## Pseudomonas aeruginosa PA0484 – Glycine cleavage system transcriptional repressor

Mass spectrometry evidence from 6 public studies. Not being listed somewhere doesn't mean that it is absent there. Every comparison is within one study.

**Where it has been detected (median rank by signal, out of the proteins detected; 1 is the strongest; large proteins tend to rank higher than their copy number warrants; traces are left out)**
  cultured cells  rank 1700 of 3800 (5 studies, 610 to 2400)

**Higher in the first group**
  Pseudomonas aeruginosa PAO1 cells; 10 µM D3 vs DMSO: 1.7x (n=4)

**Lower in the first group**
  Pseudomonas aeruginosa cultured in LB medium to early stationary phase; oxaborole-resistant mutant 10 vs wild type: 1.8x (n=4)
  Pseudomonas aeruginosa cultured in LB medium to early stationary phase; oxaborole-resistant mutant 11 vs wild type: 2.5x (n=4)

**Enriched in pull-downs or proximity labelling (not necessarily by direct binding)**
  probe-labelled, biotin-enriched proteins from Pseudomonas aeruginosa PAO1 cells; heme probe IW39 vs DMSO, cells grown in minimal medium: 2.4x (n=4)
  probe-labelled, biotin-enriched proteins from Pseudomonas aeruginosa PAO1 cells; heme probe IW02 vs DMSO: 2.8x (n=4)